## Isocitric acid lactone

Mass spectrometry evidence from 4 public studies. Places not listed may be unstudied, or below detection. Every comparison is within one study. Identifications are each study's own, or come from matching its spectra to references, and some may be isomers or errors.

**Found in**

jejunum lumen (Homo sapiens)  1 study
intestinal lumen (Homo sapiens)  1 study
stool (Homo sapiens)  1 study
urine (Homo sapiens)  1 study
cecal contents (Mus musculus)  1 study
cecal contents (Mus musculus with Eggerthella lenta)  1 study
large intestine contents (Mus musculus)  1 study
large intestine contents (Mus musculus with Eggerthella lenta)  1 study
small intestine contents (Mus musculus)  1 study
small intestine contents (Mus musculus with Eggerthella lenta)  1 study